== NUDT1 (Nudix hydrolase 1), Arabidopsis thaliana ==

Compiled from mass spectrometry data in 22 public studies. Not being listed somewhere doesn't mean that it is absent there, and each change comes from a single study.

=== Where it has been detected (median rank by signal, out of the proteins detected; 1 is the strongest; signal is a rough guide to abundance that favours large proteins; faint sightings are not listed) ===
  root [no. 1300 of 5700 (6 studies, 1200 to 2500)]
  cell suspension culture [no. 1500 of 4800 (1 study)]
  cultured cells [no. 1300 of 3500 (3 studies, 790 to 2400)]
  shoot [no. 2000 of 6000 (3 studies, 1600 to 2900)]
  seedling [no. 2300 of 5200 (8 studies, middle half 2100 to 2600)]
  whole plant [no. 3000 of 7700 (2 studies, 2100 to 3800)]
  seed [no. 3000 of 7800 (1 study)]

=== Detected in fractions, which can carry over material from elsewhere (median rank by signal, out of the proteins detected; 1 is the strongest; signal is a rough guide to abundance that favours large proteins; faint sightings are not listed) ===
  cell suspension culture, soluble fraction [no. 830 of 6000 (1 study)]
  hypocotyl, cytosol [no. 690 of 2900 (1 study)]

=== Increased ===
  seedlings of Arabidopsis thaliana Col-0 | 150 mM NaCl for 2 days vs untreated, in Col-0 | 2× (n=3)
  Arabidopsis thaliana plants | nitrogen starvation vs control with nitrogen, in atg5 knockout | 1.6× (n=4)
  Arabidopsis thaliana plants | nitrogen starvation vs control with nitrogen, in atg7 knockout | 1.5× (n=4)
  Arabidopsis thaliana plants | nitrogen starvation vs control with nitrogen, in atg8 nine-gene mutant | 1.6× (n=4)

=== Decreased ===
  roots of 11-day-old Arabidopsis thaliana seedlings | 10 mM KNO3 vs 1 mM KNO3, in Col-0 wild type | 2× (n=4)
  roots of 11-day-old Arabidopsis thaliana seedlings | 10 mM KNO3 vs 1 mM KNO3, in anac mutant | 1.7× (n=3)
  whole seedlings of Arabidopsis thaliana Col-0 grown 3 days in the dark | 24 h white light vs 0 h (etiolated) | 2.1× (n=3)
  whole seedlings of Arabidopsis thaliana Col-0 grown 3 days in the dark | 48 h white light vs 0 h (etiolated) | 2.5× (n=3)
  whole seedlings of Arabidopsis thaliana Col-0 grown 3 days in the dark | 72 h white light vs 0 h (etiolated) | 2.4× (n=3)
  whole seedlings of Arabidopsis thaliana Col-0 grown 3 days in the dark | 96 h white light vs 0 h (etiolated) | 2.9× (n=3)